Title: DUF4627 domain-containing protein (BT_4411) in Bacteroides thetaiotaomicron

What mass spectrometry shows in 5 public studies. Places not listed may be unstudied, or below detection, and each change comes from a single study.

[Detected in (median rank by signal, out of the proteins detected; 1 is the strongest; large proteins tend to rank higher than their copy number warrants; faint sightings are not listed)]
  cultured cells (Bacteroides thetaiotaomicron with Agathobacter rectalis); rank 1100 of 2000 (1 study)
  cultured cells; rank 1300 of 1900 (4 studies, 740 to 1500)

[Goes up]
  mucin vs glucose as sole carbon source, in Bacteroides thetaiotaomicron VPI-5482 cultures in minimal medium: 22x (n=3)
  co-culture with Agathobacter rectalis vs mono-culture, in Bacteroides thetaiotaomicron grown anaerobically in mGAM medium: 1.6x (n=4)
  glucose-6-phosphate dehydrogenase (BT1221) deletion vs wild type, in outer membrane vesicles from cultures of Bacteroides thetaiotaomicron VPI-5482: 2.3x (n=5)